**myha – Myosin heavy chain, fast skeletal muscle, Danio rerio [F1R6C7]**

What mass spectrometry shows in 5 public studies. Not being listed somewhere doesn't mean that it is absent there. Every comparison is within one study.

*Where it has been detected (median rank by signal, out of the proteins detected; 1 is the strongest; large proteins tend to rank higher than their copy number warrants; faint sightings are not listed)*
testis | #730 of 1100 (1 study)
larval trunk | #2300 of 5700 (1 study)
atrium | #2300 of 5300 (1 study)

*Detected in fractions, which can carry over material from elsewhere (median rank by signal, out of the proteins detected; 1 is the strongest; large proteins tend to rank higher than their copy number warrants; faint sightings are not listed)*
skeletal muscle, mitochondria | #32 of 1100 (1 study)

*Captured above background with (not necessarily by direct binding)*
AHA-labeled (4 mM, 48 h) vs unlabeled control, in BONCAT (DBCO-agarose click) pull-downs from whole zebrafish larvae: 4.9x (n=3)